**7-HOCA**

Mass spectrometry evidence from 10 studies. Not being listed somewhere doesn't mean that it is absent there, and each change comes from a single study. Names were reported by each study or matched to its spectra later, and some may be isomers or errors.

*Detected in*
blood plasma (Homo sapiens) — 5 studies
right ventricle (Rattus norvegicus) — 2 studies
ovarian cancer cells (Homo sapiens) — 1 study
blood plasma (Mus musculus) — 1 study
feces (Mus musculus) — 1 study
blood serum (Mus musculus) — 1 study

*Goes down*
8% hypoxia for 2 days vs normoxia [serum of mice]: 1.7x (n=8)